Title: PYGL (Alpha-1,4 glucan phosphorylase), Chlorocebus sabaeus [A0A0D9RRG2]

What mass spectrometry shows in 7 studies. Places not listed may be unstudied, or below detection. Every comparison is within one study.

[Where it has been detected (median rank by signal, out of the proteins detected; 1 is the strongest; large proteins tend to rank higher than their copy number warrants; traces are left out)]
Vero E6 cells (Chlorocebus sabaeus with Severe acute respiratory syndrome coronavirus 2)  #200 of 2900 (6 studies, 170 to 2000)
Vero E6 cells  #320 of 5100 (2 studies, 150 to 500)
COS-7 cells  #1100 of 7900 (1 study)